**Canis lupus UBE2M – Ubiquitin conjugating enzyme E2 M [A0A8C0RW57]**

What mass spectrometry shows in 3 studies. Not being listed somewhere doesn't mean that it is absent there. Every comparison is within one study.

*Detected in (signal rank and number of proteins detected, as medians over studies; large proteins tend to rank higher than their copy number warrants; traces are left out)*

- endothelial colony-forming cells: no. 1200 of 7200 (1 study)
- mammary tumor: no. 1200 of 2000 (1 study)

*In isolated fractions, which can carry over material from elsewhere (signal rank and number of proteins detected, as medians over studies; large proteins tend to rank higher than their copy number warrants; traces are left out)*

- dog uterine stromal cells, extracellular vesicles: no. 280 of 2200 (1 study)